**ARGLU1 (Arginine and glutamate-rich protein 1) in Gallus gallus**

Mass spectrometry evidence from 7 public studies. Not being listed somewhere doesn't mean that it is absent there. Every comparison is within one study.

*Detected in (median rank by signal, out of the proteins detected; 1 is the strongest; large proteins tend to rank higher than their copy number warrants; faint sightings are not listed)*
bursa of Fabricius (Gallus gallus with Reticuloendotheliosis virus) — rank 1400 of 5600 (1 study)
brain — rank 1800 of 6300 (1 study)
embryonic fibroblasts — rank 1200 of 2300 (1 study)
DT40 cells — rank 2700 of 5100 (2 studies)

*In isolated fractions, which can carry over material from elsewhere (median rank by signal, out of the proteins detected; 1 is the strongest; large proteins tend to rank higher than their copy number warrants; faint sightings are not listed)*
DT40 cells, chromatin — rank 1200 of 4200 (1 study)

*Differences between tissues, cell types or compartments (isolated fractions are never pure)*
migrasomes (collagen) vs cell body [Gallus gallus embryo cells]: 2.9-fold lower (n=3)
migrasomes (trypsin) vs cell body [Gallus gallus embryo cells]: 2.9-fold lower (n=2)

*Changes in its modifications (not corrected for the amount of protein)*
S80 phosphorylation (Q5ZL35): 4 h incubation at 37.8 °C vs diapause [chicken embryos (blastoderm)]: 1.3-fold lower (n=3)